Title: MRPS5, mitochondrial ribosomal protein S5 in Sus scrofa

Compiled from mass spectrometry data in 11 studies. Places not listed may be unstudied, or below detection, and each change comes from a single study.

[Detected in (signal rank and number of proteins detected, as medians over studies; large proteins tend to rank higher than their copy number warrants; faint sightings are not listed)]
* cerebral cortex; #220 of 4600 (1 study)
* peripheral blood mononuclear cells; #200 of 2800 (1 study)
* anterior pituitary cells; #640 of 6400 (1 study)
* pancreas; #1300 of 6000 (1 study)
* left ventricle; #1400 of 5000 (1 study)
* right ventricle; #1600 of 5000 (1 study)
* right atrium; #1800 of 5200 (1 study)
* left atrium; #1800 of 5200 (1 study)
* granulosa cells; #1600 of 3100 (1 study)
* pancreatic ductal organoids; #2800 of 8300 (1 study)
* heart left ventricle; #2400 of 3500 (1 study)
* duodenum; #2400 of 3500 (1 study)
* longissimus dorsi muscle; #2900 of 5100 (1 study)
* liver; #3300 of 5600 (1 study)